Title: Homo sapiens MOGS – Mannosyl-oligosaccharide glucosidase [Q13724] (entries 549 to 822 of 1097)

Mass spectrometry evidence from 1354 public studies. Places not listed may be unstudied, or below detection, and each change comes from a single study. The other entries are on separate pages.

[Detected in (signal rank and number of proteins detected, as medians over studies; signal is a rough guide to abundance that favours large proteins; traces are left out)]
adipocytes; rank 1300 of 3700 (2 studies, 860 to 1700)
THP-1 cells (Homo sapiens with Semliki Forest virus); rank 1500 of 4900 (1 study)
iPSC-derived skeletal muscle cells; rank 720 of 1200 (1 study)
HUVEC-CS cells; rank 1600 of 5900 (1 study)
triple-negative breast cancer cells; rank 1000 of 2300 (1 study)
tonsil; rank 1500 of 5000 (1 study)
epidermis; rank 1000 of 2300 (3 studies, 660 to 1300)
A549 cells (Homo sapiens with Influenza A virus); rank 1800 of 7100 (4 studies, 730 to 2300)
cancer cell lines; rank 1800 of 6900 (2 studies, 1700 to 1900)
T47D cells; rank 1400 of 4700 (6 studies, 1100 to 2300)
HFFF2 cells (Homo sapiens with Human betaherpesvirus 5); rank 1800 of 6800 (1 study)
HPNE cells; rank 1500 of 4900 (1 study)
A549 cells; rank 1700 of 6400 (25 studies, middle half 1300 to 2100)
naive B cells; rank 1200 of 3300 (2 studies, 1200 to 1300)
KGN cells; rank 1400 of 4100 (3 studies, 980 to 1400)
Patu-T cells; rank 1100 of 2800 (1 study)
appendix; rank 960 of 2000 (1 study)
A549-ACE2 cells; rank 1600 of 5700 (3 studies, 1600 to 1900)
A549-ACE2 cells (Homo sapiens with Severe acute respiratory syndrome coronavirus 2); rank 1600 of 5700 (3 studies, 1400 to 1800)
iPSC-derived cardiomyocytes; rank 1500 of 4600 (8 studies, middle half 1000 to 1600)
ABC-1 cells; rank 1200 of 3300 (1 study)
trigeminal ganglion; rank 1000 of 2300 (1 study)
SK-N-SH cells (Homo sapiens with West Nile virus); rank 1200 of 3200 (1 study)
BLM cells; rank 1900 of 7700 (1 study)
skull bone marrow; rank 1400 of 4300 (1 study)
SGBS preadipocytes; rank 1100 of 2600 (1 study)
SK-MEL-2 cells; rank 1800 of 6600 (1 study)
HCC1937 cells; rank 1400 of 4100 (1 study)
OMM2.5 cells; rank 1300 of 3400 (1 study)
duodenum; rank 750 of 1200 (1 study)
JSQ-3 cells; rank 1200 of 3300 (1 study)
HFFF2 cells; rank 1800 of 6700 (1 study)
hepatocyte-like cells; rank 1300 of 3300 (1 study)
amniotic fluid cells; rank 1100 of 2700 (1 study)
Purkinje cells; rank 1300 of 3400 (1 study)
AC16 cells (Homo sapiens with Severe acute respiratory syndrome coronavirus 2); rank 1400 of 4400 (1 study)
dentate gyrus; rank 1500 of 4900 (1 study)
cardiac organoids; rank 1600 of 5200 (2 studies, 1500 to 1700)
cortical neurons; rank 1000 of 2200 (1 study)
786-O cells; rank 890 of 1600 (1 study)
OE19 cells; rank 1300 of 3200 (1 study)
KG-1a cells; rank 1700 of 6000 (1 study)
spleen; rank 1300 of 3200 (1 study)
IMR-90 cells; rank 1900 of 7500 (1 study)
meninges; rank 1200 of 3100 (1 study)
distal colon; rank 880 of 1600 (1 study)
A549 cells (Homo sapiens with Human adenovirus C serotype 5); rank 1700 of 5600 (1 study)
visceral adipose tissue; rank 1100 of 2400 (2 studies, 1000 to 1200)
brain; rank 1500 of 4500 (4 studies, 580 to 1700)
Jurkat cells; rank 1800 of 6500 (13 studies, middle half 1500 to 2000)
platelets; rank 1300 of 3100 (5 studies, 940 to 1900)
BT-549 cells; rank 1900 of 7000 (3 studies, 1300 to 1900)
heart left ventricle; rank 1900 of 6800 (2 studies, 1200 to 2500)
RPMI-8226 cells; rank 1600 of 4900 (3 studies, 860 to 2100)
A-498 cells; rank 2000 of 7400 (1 study)
proximal colon; rank 900 of 1600 (1 study)
iPSC-derived microglia; rank 1600 of 4800 (4 studies, 1400 to 2100)
neutrophils; rank 1300 of 3100 (4 studies, 610 to 1700)
A549 cells (Homo sapiens with Influenza B virus); rank 1700 of 5300 (1 study)
BT-474 cells; rank 1800 of 6100 (3 studies, 1400 to 3400)
WaGa cells (Homo sapiens with Merkel cell polyomavirus); rank 1500 of 4200 (1 study)
Huh7 cells (Homo sapiens with Zika virus); rank 990 of 1800 (1 study)
MM.1S cells; rank 1800 of 5600 (8 studies, middle half 1300 to 2200)
ileum; rank 1400 of 3500 (1 study)
bone marrow mesenchymal progenitor cells; rank 1400 of 3500 (1 study)
OCI-Ly1 cells; rank 2100 of 7900 (1 study)
B cells; rank 1300 of 2900 (3 studies, 1200 to 1300)
HFFF-TERT fibroblasts; rank 2000 of 6900 (2 studies, 1800 to 2100)
fibroblasts (Homo sapiens with human cytomegalovirus); rank 1900 of 6600 (1 study)
HSC-6 cells; rank 1400 of 3200 (1 study)
HGEK-16 gingival keratinocytes (Homo sapiens with Aggregatibacter actinomycetemcomitans); rank 1400 of 3300 (1 study)
intracellular in epithelial cells (Pseudomonas aeruginosa with Homo sapiens); rank 1600 of 4200 (1 study)
HepaRG cells; rank 1100 of 2200 (3 studies, 890 to 1500)
BE(2)-C cells; rank 1800 of 5400 (2 studies, 1300 to 2200)
Ramos cells; rank 1800 of 5500 (4 studies, 1000 to 2900)
SK-N-BE(2) cells (Homo sapiens with Human alphaherpesvirus 3); rank 1800 of 5600 (1 study)
urothelial cells (Homo sapiens with BK polyomavirus); rank 2100 of 7500 (1 study)
GSC456 glioblastoma stem cells; rank 2000 of 7000 (1 study)
luminal progenitor cells; rank 1800 of 5800 (1 study)
renal proximal tubular epithelial cells; rank 2100 of 7500 (1 study)
olfactory mucosa; rank 1400 of 3300 (1 study)
AsPC-1 cells; rank 1800 of 5300 (2 studies, 1300 to 2200)
intervertebral disc; rank 900 of 1400 (1 study)
B-ALL cells; rank 1000 of 1800 (1 study)
HGEK-16 gingival keratinocytes (Homo sapiens with Aggregatibacter aphrophilus); rank 1400 of 3300 (1 study)
RCC4 cells; rank 1900 of 6300 (1 study)
HEL92.1.7 cells; rank 1900 of 5800 (1 study)
pancreatic stroma; rank 1100 of 2000 (1 study)
HFFF-TERT fibroblasts (Homo sapiens with Vaccinia virus); rank 2100 of 6900 (2 studies, 1800 to 2300)
RC-K8 cells; rank 2200 of 7800 (1 study)
HK-2 cells; rank 1700 of 4600 (2 studies, 1300 to 2100)
blastocyst; rank 1900 of 5800 (1 study)
tear fluid; rank 1300 of 2600 (2 studies, 890 to 1600)
urinary bladder; rank 1400 of 3100 (2 studies, 1000 to 1700)
breast cell lines; rank 1200 of 2300 (1 study)
H226 cells; rank 1400 of 3100 (1 study)
renal proximal tubular epithelial cells (Homo sapiens with BK polyomavirus); rank 2200 of 7500 (1 study)
T2 cells; rank 1700 of 4700 (1 study)
ChiPS4 cells; rank 1600 of 3900 (1 study)
H4 neuroglioma cells; rank 1500 of 3500 (1 study)
myotubes; rank 1300 of 2500 (3 studies, 640 to 2100)
pancreatic tumor stroma; rank 1100 of 1900 (1 study)
A549-hACE2 cells (Homo sapiens with Severe acute respiratory syndrome coronavirus 2); rank 2100 of 6700 (1 study)
skeletal muscle fibers; rank 1200 of 2200 (2 studies, 1100 to 1300)
esophageal epithelium; rank 1300 of 2500 (1 study)
Huh7 cells (Homo sapiens with Poliovirus); rank 1100 of 1800 (1 study)
cerebellum; rank 1500 of 3500 (2 studies, 790 to 2200)
urothelial cells; rank 2200 of 7500 (1 study)
lung airway cells; rank 980 of 1500 (1 study)
iPSC-derived cardiomyocyte differentiation culture; rank 1700 of 4400 (1 study)
pancreatic ductal adenocarcinoma xenograft (Homo sapiens with Mus musculus); rank 1400 of 2800 (1 study)
A549-hACE2 cells; rank 2100 of 6700 (1 study)
low-grade serous ovarian carcinoma cell lines; rank 1900 of 5500 (1 study)
HEL cells; rank 1900 of 5500 (1 study)
terminal ileum; rank 1000 of 1500 (1 study)
LP-1 cells; rank 2300 of 8100 (1 study)
HGEK-16 gingival keratinocytes (Homo sapiens with Aggregatibacter aphrophilus with Aggregatibacter actinomycetemcomitans); rank 1500 of 3300 (1 study)
CD8+ T cells; rank 1300 of 2600 (3 studies, 1100 to 1400)
RT-112 cells; rank 1300 of 2600 (2 studies, 900 to 1700)
BeWo b30 cells; rank 1600 of 4000 (1 study)
HaCaT cells (Homo sapiens with Human alphaherpesvirus 1); rank 2000 of 5800 (1 study)
HK-2 cells (Homo sapiens with Severe acute respiratory syndrome coronavirus 2); rank 1700 of 4300 (1 study)
SQ20B cells; rank 1500 of 3200 (1 study)
HCT-15 cells; rank 2000 of 5900 (2 studies, 760 to 3300)
HGEK-16 gingival keratinocytes; rank 1500 of 3100 (1 study)
naive pluripotent stem cells; rank 1700 of 4300 (1 study)
monocytes; rank 1400 of 2900 (4 studies, 510 to 1900)
SK-HEP-1 cells; rank 1600 of 3600 (1 study)
left ventricle; rank 1900 of 5000 (5 studies, 1300 to 2800)
ECRF24 cells; rank 1500 of 3300 (1 study)
MD55A3 cells; rank 2400 of 7700 (1 study)
lung adenocarcinoma cells; rank 2300 of 7100 (2 studies, 700 to 3900)
stratum corneum; rank 1600 of 3500 (1 study)
LN-18 cells; rank 1300 of 2300 (1 study)
subcutaneous adipose tissue; rank 1700 of 3900 (3 studies, 990 to 2000)
SiHa cells (Homo sapiens with Human papillomavirus type 16); rank 1700 of 3900 (1 study)
MEL202 R625G-DEG cells; rank 2400 of 7900 (1 study)
myocardium; rank 1500 of 2800 (1 study)
glioblastoma tumor; rank 1500 of 3100 (1 study)
SK-BR-3 cells; rank 2100 of 5600 (3 studies, 1200 to 3800)
OVCAR-8 cells; rank 2200 of 6300 (2 studies, 1500 to 2900)
dental pulp stem cells; rank 1800 of 4400 (1 study)
substantia nigra; rank 2000 of 5000 (2 studies, 1900 to 2100)
kidney; rank 1700 of 3600 (6 studies, 820 to 2000)
WM-266-4 cells; rank 1400 of 2500 (1 study)
NCI-H292 cells; rank 1300 of 2000 (1 study)
PC-3 and PC-3M cells; rank 1500 of 2600 (1 study)
H1975 cells; rank 1600 of 3000 (1 study)
activated CD4+ T cells; rank 1700 of 3400 (1 study)
SU-DIPGXIII cells; rank 1500 of 2600 (1 study)
LUHMES cells; rank 2000 of 4700 (2 studies, 1700 to 2200)
podocytes; rank 1500 of 2700 (2 studies, 940 to 2000)
HCCLM3 cells; rank 2200 of 5800 (1 study)
451Lu cells; rank 1800 of 4000 (1 study)
neuroblastoma cells; rank 1800 of 3800 (1 study)
seminal vesicle; rank 1200 of 1800 (1 study)
monocyte-derived dendritic cells; rank 1300 of 2100 (1 study)
SCC61 cells; rank 1700 of 3300 (1 study)
right ventricle myocardium; rank 1500 of 2600 (1 study)
JeKo-1 cells; rank 2100 of 5500 (1 study)
NUGC cells; rank 1400 of 2200 (1 study)
NBL-S cells; rank 1800 of 3900 (1 study)
prefrontal cortex; rank 2700 of 8500 (1 study)
intrahepatic cholangiocarcinoma cell lines; rank 1500 of 2700 (1 study)
cortical plate; rank 1500 of 2600 (1 study)
lymphoma cell lines; rank 2800 of 9100 (1 study)
2-cell embryo; rank 2300 of 6100 (1 study)
induced regulatory T cells; rank 1700 of 3500 (1 study)
high-grade glioma; rank 2000 of 4600 (1 study)
ventricular zone; rank 1500 of 2600 (1 study)
UM-UC-3 cells; rank 1900 of 4100 (2 studies, 1400 to 2400)
NCI-H1650 cells; rank 1700 of 3300 (1 study)
IMR-32 cells; rank 1700 of 3200 (1 study)
MKN cells; rank 1400 of 2200 (1 study)
frontal cortex; rank 1800 of 3700 (2 studies, 1700 to 2000)
bone marrow leukemic blasts; rank 1400 of 2200 (1 study)
SEM cells; rank 2700 of 8100 (1 study)
KMS-34 cells; rank 2100 of 4700 (1 study)
melanoma tumor; rank 1600 of 2700 (1 study)
thrombus; rank 1500 of 2300 (1 study)
adrenal medulla; rank 1500 of 2400 (1 study)
left ventricle myocardium; rank 1600 of 2700 (1 study)
testis; rank 2300 of 5700 (1 study)
neurons; rank 2300 of 5800 (1 study)
double-positive cells; rank 2300 of 5800 (1 study)
cerebral cortex; rank 2300 of 5600 (3 studies, 2100 to 3400)
left atrium; rank 2300 of 5300 (1 study)
soleus muscle; rank 2100 of 4700 (2 studies, 2100 to 2200)
muscle-tendon tissue; rank 1700 of 3000 (1 study)
meningioma; rank 1500 of 2100 (1 study)
perirhinal cortex; rank 2200 of 4900 (1 study)
GP2d cells; rank 2500 of 6200 (1 study)
PEER cells; rank 1800 of 3400 (1 study)
skeletal muscle; rank 2100 of 4200 (5 studies, 1200 to 3200)
HFFF-TERT fibroblasts (Homo sapiens with human cytomegalovirus); rank 2400 of 5800 (1 study)
A549 cells (Homo sapiens with Severe acute respiratory syndrome coronavirus 2); rank 2000 of 4100 (4 studies, 1700 to 2400)
SK-MEL-239 cells; rank 2200 of 4700 (1 study)
Huh7 xenograft tumor (Homo sapiens with Mus musculus); rank 2100 of 4400 (1 study)
adipose-derived stem cells; rank 1800 of 3100 (1 study)
MOLT-4 cells; rank 2400 of 5600 (2 studies, 1600 to 3200)
femoral artery; rank 1900 of 3600 (1 study)
telencephalic organoids; rank 2500 of 5900 (1 study)
epidermis of skin equivalent; rank 2000 of 3700 (1 study)
infrarenal aorta; rank 1600 of 2300 (1 study)
CFPAC-1 cells; rank 1600 of 2300 (1 study)
LS174T cells; rank 2300 of 4700 (2 studies, 2100 to 2400)
Huh-7 Lunet cells; rank 1700 of 2700 (1 study)
ReN-derived astrocytes; rank 1600 of 2300 (1 study)
mitral valve; rank 1800 of 3000 (1 study)
anus; rank 1700 of 2600 (1 study)
UPMD2 cells; rank 1900 of 3200 (1 study)
Caki-1 cells; rank 1700 of 2800 (2 studies, 1500 to 2000)
premotor cortex; rank 2000 of 3700 (1 study)
germinal vesicle oocytes; rank 2600 of 6000 (1 study)
right atrial appendage; rank 2100 of 3900 (1 study)
colon cancer cells; rank 2600 of 6100 (1 study)
epithelial cells; rank 1800 of 2900 (1 study)
Hs 766T cells; rank 1800 of 2700 (1 study)
colon submucosa/wall; rank 1900 of 3000 (1 study)
CCRF-CEM cells; rank 2100 of 3600 (1 study)
temporal cortex; rank 2400 of 4800 (2 studies)
alveolar type 2 epithelial cells; rank 1800 of 2600 (1 study)
thymus; rank 1900 of 3100 (1 study)
right atrium; rank 2600 of 5200 (2 studies, 2200 to 2900)
neural stem cell spheroids; rank 1800 of 2600 (1 study)
skin-derived mast cells; rank 2300 of 4100 (1 study)
OPM-2 cells; rank 3200 of 8100 (1 study)
blood platelets; rank 2200 of 3700 (2 studies, 2000 to 2300)
entorhinal cortex; rank 2500 of 4800 (1 study)
K029A cells; rank 3000 of 6600 (1 study)
CA1 region of hippocampus; rank 2700 of 5300 (1 study)
A1847 cells; rank 2500 of 4400 (1 study)
MUTZ-3 cells; rank 2400 of 4200 (1 study)
medulla oblongata; rank 2000 of 2900 (1 study)
white matter; rank 3100 of 6900 (1 study)
HPAF-II cells; rank 2200 of 3400 (2 studies, 1200 to 3200)
MOLT-16 cells; rank 2200 of 3400 (1 study)
Caki-2 cells; rank 2200 of 3300 (1 study)
CHME3 cells; rank 2400 of 3800 (1 study)
brainstem; rank 2500 of 4000 (1 study)
olfactory bulb; rank 2300 of 3300 (1 study)
SK-N-BE(2)-C cells; rank 2700 of 4700 (1 study)
HPB-ALL cells; rank 2300 of 3200 (1 study)
fibroblasts (Homo sapiens with Murine respirovirus); rank 3400 of 7300 (1 study)
NLF cells; rank 2400 of 3600 (1 study)
LOUCY cells; rank 2500 of 3600 (1 study)
hippocampus; rank 3000 of 4700 (2 studies, 2600 to 3300)
143B cells; rank 3100 of 4500 (1 study)
H9 embryonic stem cells; rank 3100 of 4600 (1 study)
Flp-In 293 cells; rank 4400 of 7700 (1 study)
hippocampal graft (Homo sapiens with Mus musculus); rank 4400 of 7600 (1 study)

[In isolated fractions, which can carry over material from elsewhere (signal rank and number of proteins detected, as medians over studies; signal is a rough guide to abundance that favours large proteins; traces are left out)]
lung adenocarcinoma cell lines, membranes; rank 25 of 2200 (1 study)
Caco-2 cells, membranes; rank 48 of 2600 (1 study)
PNT2 cells, membranes; rank 100 of 3000 (1 study)
HEK293T cells, REEP5-positive ER membrane vesicles; rank 160 of 3700 (1 study)
retinal pigment epithelium, mitochondria-enriched fraction; rank 170 of 4100 (1 study)
SK-BR-3 cells, membranes; rank 140 of 2500 (1 study)
HepG2 cells, mitochondria; rank 120 of 1700 (1 study)
MCF7 cells, membrane and organelle fraction; rank 130 of 1800 (1 study)
metastatic melanoma tissue, extracellular vesicles; rank 240 of 6000 (1 study)
liver, microsomes; rank 200 of 3800 (1 study)
K562 cells, mitochondria; rank 230 of 3100 (1 study)
myeloma cell lines, cell surface; rank 140 of 850 (1 study)
PC-3 cells, membranes; rank 320 of 4600 (1 study)
RT4 cells, amyloid fraction; rank 170 of 1300 (1 study)
L363 cells, cell surface; rank 290 of 3000 (1 study)
iPSC-derived cortical neurons, insoluble fraction; rank 310 of 3200 (1 study)
trophectoderm stem cells, nanovesicles; rank 250 of 2100 (1 study)
myeloma plasma cells, cell surface; rank 250 of 2000 (1 study)
liver, low-speed pellet; rank 330 of 3600 (1 study)
iPSC-derived cardiac fibroblast matrix, decellularized extracellular matrix; rank 430 of 5700 (1 study)
HEK293T cells, SEC61b-positive ER membrane vesicles; rank 240 of 1700 (1 study)
NCI-H358 cells in decellularized lung scaffold, extracellular matrix extract (Homo sapiens with Rattus norvegicus); rank 310 of 3000 (1 study)
HT-1197 cells, amyloid fraction; rank 230 of 1500 (1 study)